## Ints12 – Integrator complex subunit 12, Rattus norvegicus

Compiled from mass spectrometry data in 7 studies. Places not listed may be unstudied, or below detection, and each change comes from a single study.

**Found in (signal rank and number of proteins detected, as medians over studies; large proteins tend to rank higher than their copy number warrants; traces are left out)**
• R28 cells [no. 1100 of 4200 (1 study)]
• heart primordium [no. 2800 of 7200 (1 study)]
• INS-1 832/13 cells [no. 2100 of 3200 (1 study)]
• NR8383 cells [no. 3400 of 6000 (1 study)]
• primitive heart tube [no. 4000 of 7100 (1 study)]
• INS-1E cells [no. 4900 of 10000 (1 study)]
• INS-1 cells [no. 3500 of 5000 (1 study)]
• neurointermediate lobe of pituitary [no. 4400 of 7000 (1 study)]

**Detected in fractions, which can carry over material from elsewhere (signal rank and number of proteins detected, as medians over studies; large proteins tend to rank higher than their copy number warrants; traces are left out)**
• INS-1E cells, nucleus [no. 2000 of 9300 (1 study)]

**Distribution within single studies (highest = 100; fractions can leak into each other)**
• fractions of INS-1E cells: nucleus 100, membranes 48, whole 20

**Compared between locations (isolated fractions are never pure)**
• Rattus norvegicus INS-1E cells | membrane fraction vs total lysate | 1.9× higher (n=3)
• Rattus norvegicus INS-1E cells | nucleus vs total lysate | 4.7× higher (n=3)